Gallus gallus METAP2 – Methionine aminopeptidase 2

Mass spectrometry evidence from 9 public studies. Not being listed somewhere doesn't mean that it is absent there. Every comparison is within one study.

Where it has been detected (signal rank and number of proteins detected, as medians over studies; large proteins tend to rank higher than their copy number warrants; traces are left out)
  midbrain	rank 470 of 5800 (1 study)
  bursa of Fabricius (Gallus gallus with Reticuloendotheliosis virus)	rank 1100 of 5600 (1 study)
  DT40 cells	rank 1300 of 5100 (2 studies, 780 to 1900)
  breast muscle	rank 760 of 1300 (1 study)
  brain	rank 2100 of 6300 (1 study)
  embryonic fibroblasts	rank 1500 of 2300 (1 study)
  liver	rank 2700 of 5300 (1 study)
  chondrogenic micromass culture	rank 3600 of 5900 (1 study)

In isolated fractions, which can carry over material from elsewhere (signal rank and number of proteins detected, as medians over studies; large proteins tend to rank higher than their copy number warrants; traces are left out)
  DT40 cells, chromatin	rank 1600 of 5700 (1 study)

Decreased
  chondrogenic micromass cultures from chicken embryonic limb bud chondroprogenitor cells; day 6 vs day 1 of chondrogenic culture: 1.9× (n=3)